== Gga3, ADP-ribosylation factor-binding protein GGA3, Mus musculus ==

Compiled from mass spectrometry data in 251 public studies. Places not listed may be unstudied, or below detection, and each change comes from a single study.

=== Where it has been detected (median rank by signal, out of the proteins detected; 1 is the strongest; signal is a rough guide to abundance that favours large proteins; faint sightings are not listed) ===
spinal cord macrophages; rank 1300 of 8400 (1 study)
CGR8 cells; rank 1300 of 6000 (1 study)
pancreatic cancer cells; rank 1600 of 7100 (1 study)
cortex; rank 1600 of 5400 (2 studies, 750 to 2400)
hippocampal CA pyramidal cell layer; rank 1300 of 3800 (1 study)
MIN6 cells; rank 2000 of 8300 (1 study)
thalamus; rank 2200 of 8800 (1 study)
hypothalamus; rank 1900 of 6200 (6 studies, 1500 to 3700)
medial prefrontal cortex; rank 1200 of 2400 (1 study)
splenic red pulp macrophages; rank 2100 of 6400 (1 study)
reticulocytes; rank 1400 of 2700 (1 study)
ventral tegmental area; rank 1500 of 3200 (1 study)
embryo head; rank 2300 of 7400 (1 study)
cerebral cortex; rank 2100 of 6300 (11 studies, middle half 1900 to 2500)
dentate gyrus granule cell layer; rank 1600 of 3700 (1 study)
Neuro-2a cells; rank 2300 of 7200 (2 studies, 2200 to 2500)
brain; rank 2000 of 5600 (34 studies, middle half 1700 to 2600)
late 1-cell embryo; rank 2000 of 5200 (2 studies, 1400 to 2600)
late 2-cell embryo; rank 2000 of 5200 (2 studies, 1400 to 2600)
prefrontal cortex; rank 2100 of 5600 (4 studies, 1500 to 2700)
MII oocytes; rank 2000 of 5200 (2 studies, 1400 to 2700)
primary neurons; rank 2700 of 9200 (1 study)
dorsal root ganglion; rank 2600 of 7900 (3 studies, 970 to 5300)
oocytes; rank 1700 of 3600 (4 studies, 890 to 2500)
ML-1 cells; rank 2500 of 7000 (1 study)
T cells; rank 2600 of 7400 (1 study)
striatum; rank 2300 of 5700 (7 studies, 1100 to 2900)
oocytes and preimplantation embryos; rank 1600 of 2600 (1 study)
preosteoclasts; rank 2400 of 5600 (1 study)
1-cell embryo; rank 1600 of 2500 (1 study)
embryo; rank 2400 of 5400 (2 studies, 2300 to 2500)
hippocampus; rank 2300 of 4900 (29 studies, middle half 1900 to 2600)
full-grown oocytes; rank 1800 of 3200 (2 studies, 1500 to 2200)
cortical neurons; rank 2500 of 6000 (5 studies, 2300 to 4300)
midbrain; rank 2300 of 5100 (1 study)
frontal cortex; rank 2400 of 5400 (2 studies, 2100 to 2800)
blood myeloid cells; rank 2600 of 6000 (1 study)
mini-oocytes; rank 2600 of 6000 (1 study)
corpus callosum; rank 2400 of 5100 (2 studies, 2200 to 2600)
pancreatic epithelial cells; rank 2500 of 5400 (1 study)
heart; rank 2800 of 6600 (2 studies, 1500 to 4100)
BV-2 cells; rank 2700 of 6200 (3 studies, 1800 to 3900)
nucleus accumbens; rank 2500 of 5400 (1 study)
gastruloids; rank 2400 of 5000 (1 study)
bone marrow-derived macrophages; rank 2800 of 6300 (5 studies, 980 to 4000)
pluripotent stem cells; rank 3000 of 7000 (1 study)
cortical neurons (Mus musculus with West Nile virus); rank 2500 of 4800 (1 study)
spermatogonia; rank 2900 of 5900 (2 studies, 1400 to 4300)
neuroblastoma tumor; rank 3400 of 8200 (2 studies, 2600 to 4200)
hepatoma cells; rank 3500 of 8600 (1 study)
cultured microglia; rank 3200 of 7000 (1 study)
B cells; rank 3200 of 6800 (2 studies, 2400 to 3900)
spinal cord; rank 2300 of 3500 (3 studies, 1600 to 2700)
E0771 cells; rank 3000 of 6000 (1 study)
head; rank 2900 of 5800 (1 study)
Ba/F3 cells; rank 2900 of 5700 (1 study)
embryonic stem cells; rank 2800 of 5300 (20 studies, middle half 2300 to 3200)
blood progenitor cells; rank 3600 of 8300 (1 study)
quadriceps muscle; rank 2500 of 4000 (1 study)
peritoneal macrophages; rank 3300 of 6800 (1 study)
blastocyst; rank 2900 of 5100 (2 studies)
dentate gyrus; rank 2800 of 4700 (1 study)
retina; rank 3400 of 6700 (4 studies, 2600 to 4200)
lung fibroblasts; rank 3500 of 7100 (1 study)
forebrain excitatory neurons; rank 2900 of 4700 (1 study)
cerebellum; rank 3300 of 6300 (6 studies, 2400 to 4100)
spermatocytes; rank 3500 of 7000 (1 study)
cardiac outflow tract; rank 3300 of 6200 (1 study)
cytotoxic T cells; rank 3500 of 6600 (5 studies, 2800 to 4200)
testis; rank 4000 of 8500 (4 studies, 3300 to 5400)
natural killer cells; rank 3000 of 4600 (1 study)
neocortex; rank 3200 of 5100 (1 study)
lung; rank 4300 of 9400 (2 studies, 2300 to 6400)
activated CD4+ T cells; rank 3200 of 4800 (1 study)
MutuDC cells; rank 3700 of 6400 (1 study)
cultured hippocampal neurons; rank 3100 of 4400 (1 study)
colon epithelial cells; rank 4100 of 7700 (1 study)
B16-F10 cells; rank 4000 of 7400 (1 study)
spleen; rank 4200 of 8100 (5 studies, 2100 to 5300)
RAW264.7 cells; rank 3600 of 5700 (2 studies, 3200 to 3900)
skeletal muscle; rank 4100 of 7500 (2 studies, 4100 to 4200)
somites; rank 4100 of 7500 (1 study)
NIH-3T3 cells; rank 3600 of 5700 (1 study)
lung adenocarcinoma cells; rank 3500 of 5500 (1 study)
posterior presomitic mesoderm; rank 4100 of 7400 (1 study)
pancreatic islets; rank 4500 of 8500 (2 studies, 3300 to 5600)
anterior presomitic mesoderm; rank 4200 of 7500 (1 study)
LM3 cells; rank 3700 of 5800 (1 study)
microglia; rank 4000 of 6800 (4 studies, 2000 to 5700)
activated B cells; rank 4300 of 7800 (2 studies, 4100 to 4500)
immortalized bone marrow-derived macrophages; rank 3500 of 5100 (3 studies, 3100 to 3900)
iKras PDAC cells; rank 3600 of 5100 (1 study)
spinal cord stem cell cultures; rank 4400 of 7700 (1 study)
mast cells; rank 4100 of 6600 (1 study)
embryonic fibroblasts; rank 4200 of 6900 (7 studies, 2100 to 5800)
CD8+ T cells; rank 4300 of 7200 (4 studies, 3400 to 4700)
pancreas; rank 4400 of 7400 (2 studies, 3900 to 4900)
J774A.1 cells; rank 4000 of 5900 (1 study)
diaphragm; rank 4000 of 6100 (1 study)
hippocampal neurons; rank 4400 of 7300 (2 studies, 4100 to 4700)
glomeruli; rank 5100 of 9700 (1 study)
muscle stem cells; rank 4400 of 6900 (1 study)
bone marrow inflammatory monocytes; rank 4400 of 6700 (1 study)
Th2 cells; rank 4500 of 7200 (2 studies, 4100 to 5000)
gonadal white adipocytes; rank 4800 of 7600 (1 study)
podocytes; rank 4800 of 7400 (1 study)
intestine; rank 5000 of 7800 (2 studies, 4400 to 5600)
sciatic nerve; rank 4600 of 6800 (2 studies, 4300 to 5000)
thymus; rank 5300 of 7900 (2 studies, 5200 to 5500)
ovary; rank 5400 of 7900 (1 study)
kidney glomerulus; rank 5700 of 8800 (1 study)

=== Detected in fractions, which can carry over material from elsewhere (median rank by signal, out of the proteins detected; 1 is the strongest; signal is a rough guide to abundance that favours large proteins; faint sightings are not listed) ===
striatum, synaptosomes; rank 1300 of 7800 (1 study)
cerebral cortex, cytosol; rank 1400 of 8200 (1 study)
hippocampus, cytosol; rank 1500 of 7800 (1 study)
cerebral cortex, synaptosomes; rank 2000 of 8100 (1 study)
cerebral cortex, synaptoneurosomes; rank 2100 of 8600 (1 study)

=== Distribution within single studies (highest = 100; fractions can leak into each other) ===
late 1-cell embryo 100, late 2-cell embryo 99, MII oocytes 97, 4-cell embryo 82, down to blastocyst 42
cultured microglia 100, BV-2 cells 68, microglia 18
brain 100, liver 51, kidney 35
brain 100, liver 48, spleen 42, small intestine 39, down to gonadal adipose tissue 28
dorsal root ganglion 100, dorsal spinal cord 19, sciatic nerve 11
fractions of neural stem cells: whole 100, cytosol 94, nucleus 44

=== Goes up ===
splenic CD23+ B cells from mice, purified and stimulated in vitro | TLR9 ligand added vs none, in wild-type B cells stimulated with anti-IgM and anti-CD40 | 1.4× (n=4)
splenic CD23+ B cells from mice, purified and stimulated in vitro | TLR9 ligand added vs none, in Rock1 knockout B cells stimulated with anti-IgM and anti-CD40 | 1.4× (n=4)
brain of C57BL/6J mice | 4 weeks vs 1 week of age | 1.5× (n=9)
immortalized mouse embryonic fibroblasts | Lonp1 siRNA knockdown vs non-targeting siRNA, both in Clpp knockout cells | quantified only in CLPP KO + LONP1 KD (n=3)
immortalized mouse macrophages with CRISPR MARCKS knockout | LPS (24 h) vs untreated, in MARCKS knockout cells | 3.3× (n=3)
livers of adult female mice after 24 h fasting | hepatocyte Tsc1 knockout with RagA GTP vs wild type | 1.6× (n=4)
cytoplasmic fraction of livers from 3-month-old C57BL/6 mice | hepatocyte-specific Atg7 knockout vs control | 2×
oocytes isolated from mouse ovaries | postnatal day 15 vs day 10 | 1.5× (n=6)
sorted male germ cells from mouse testis | round spermatids vs late diplotene spermatocytes | 1.5× (n=3)

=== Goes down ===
blastocysts from C57BL/6J female x PWK/PhJ male mice, cultured in vitro from 8-cell embryos vs full-grown oocytes of C57BL/6J female mice | blastocyst vs full-grown oocyte | 2.3× (n=2)
membrane fraction of bone marrow cells from INR leukemic mice co-cultured with bone marrow endothelial cells | Compound 27 Elovl1 inhibitor (7 days) vs vehicle | 1.6× (n=3)
C2C12 mouse myoblast cells | Zbed6 knockout vs wild type | 2.2×
mouse embryonic fibroblasts and early iPSC colonies during reprogramming with Yamanaka factors | CYLD-deficient vs wild-type, day 3 of reprogramming | 3× (n=3)
mouse embryonic fibroblasts and early iPSC colonies during reprogramming with Yamanaka factors | CYLD-deficient vs wild-type, day 4 of reprogramming | 3.2× (n=3)
immortalized mouse embryonic fibroblasts | Clpp knockout vs control, both with non-targeting siRNA | quantified only in control (n=3)
immortalized bone-marrow-derived macrophages from mice | transfected Kdo2-lipid A (1 ng/mL, 24 h) vs untreated | 3.8× (n=3)
immortalized bone-marrow-derived macrophages from mice | Pam3CSK4 priming then transfected lipid IVa vs untreated | 2.4× (n=3)
cytoplasmic fraction of livers from 3-month-old C57BL/6 mice | p62 T352A knock-in vs p62 wild type, both with hepatocyte Atg7 knockout | 3.6×
sorted male germ cells from mouse testis | zygotene vs leptotene spermatocytes | 1.8× (n=3)
sorted male germ cells from mouse testis | early pachytene vs zygotene spermatocytes | 1.7× (n=3)

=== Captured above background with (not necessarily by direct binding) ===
streptavidin pull-downs from L3-L5 dorsal root ganglia of adult mice fed biotin water | Advillin-Cre TurboID vs Cre-negative control, both given biotin water | 9.5× (n=8)
streptavidin pull-downs from somatosensory cortex of Tlx3-Cre mice (layer 5 IT neurons) | PSD-targeted TurboID vs no TurboID | 2.7× (n=2)
streptavidin pull-downs of APEX2-biotinylated proteins from the striatum of adult mice with Anxa1-Cre-targeted dopamine axons | Anxa1-Cre APEX2 pull-down vs Cre-negative control, Lrrk2 G2019S vehicle | quantified only in G2019S vehicle (n=3)

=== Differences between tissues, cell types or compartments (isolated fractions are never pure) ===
Mus musculus | isolated brain endothelial cells vs full brain tissue | 37× lower (n=4)
Mus musculus | cerebellum vs frontal cortex | 1.9× lower (n=8)
Mus musculus | dorsal spinal cord vs dorsal root ganglia | 5.2× lower (n=6)
Mus musculus | kidney vs brain | 2.9× lower (n=2)
Mus musculus | liver vs brain | 2× lower (n=2)
mouse neural stem cells | nucleus vs whole cell input | 2.2× lower (n=4)
mouse neural stem cells | nucleus vs cytosol | 2.1× lower (n=4)

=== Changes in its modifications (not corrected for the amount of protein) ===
S559 phosphorylation (Q8BMI3): mouse 3T3-L1 adipocytes differentiated in culture | insulin (100 nM, 10 min) vs no insulin, in control cells | 11× higher (n=6)
S559 phosphorylation (Q8BMI3): mouse 3T3-L1 adipocytes differentiated in culture | insulin (100 nM, 10 min) vs no insulin, in MPQ-treated cells | quantified only in MPQ insulin (n=4)
S559 phosphorylation (Q8BMI3): mouse 3T3-L1 adipocytes differentiated in culture | chronic insulin vs untreated, both insulin-stimulated | 2.4× lower (n=4)
S559 phosphorylation (Q8BMI3): mouse 3T3-L1 adipocytes differentiated in culture | antimycin A vs untreated, both insulin-stimulated | 4.7× lower (n=4)
S559 phosphorylation (Q8BMI3): mouse Ba/F3 pro-B cells expressing JAK2 | JAK2 V617F vs wild-type JAK2, both untreated | 4.2× higher (n=4)
S559 phosphorylation (Q8BMI3): mouse Ba/F3 pro-B cells expressing JAK2 V617F | MEK inhibitor vs DMSO | 4.4× lower (n=4)
S559 phosphorylation (Q8BMI3): mouse embryonic stem cells (E14TG2a) differentiated towards epiblast-like cells | 30 min of epiblast-like cell induction vs untreated | 3.4× higher (n=4)
S559 phosphorylation (Q8BMI3): mouse embryonic stem cells (E14TG2a) differentiated towards epiblast-like cells | 1 h of epiblast-like cell induction vs untreated | 4.5× higher (n=4)
S567 phosphorylation (Q8BMI3): mouse Ba/F3 pro-B cells expressing JAK2 | JAK2 V617F vs wild-type JAK2, both untreated | 3.7× higher (n=4)
S567 phosphorylation (Q8BMI3): mouse Ba/F3 pro-B cells expressing JAK2 V617F | MEK inhibitor vs DMSO | 5× lower (n=4)